Title: Schizosaccharomyces pombe SPBC31F10.02 (Putative esterase C31F10.02) [P87304]

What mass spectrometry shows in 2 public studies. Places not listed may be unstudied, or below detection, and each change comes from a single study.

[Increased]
phosphate-free medium for 8 h vs before starvation [Schizosaccharomyces pombe whole-cell lysates]: 1.8×
phosphate-free medium for 12 h vs before starvation [Schizosaccharomyces pombe whole-cell lysates]: 2×
phosphate-free medium for 24 h vs before starvation [Schizosaccharomyces pombe whole-cell lysates]: 2.5×
phosphate starvation for 12 h vs phosphate-replete medium [culture medium of Schizosaccharomyces pombe cells grown in defined synthetic medium for 12 h]: 8.9× (n=3)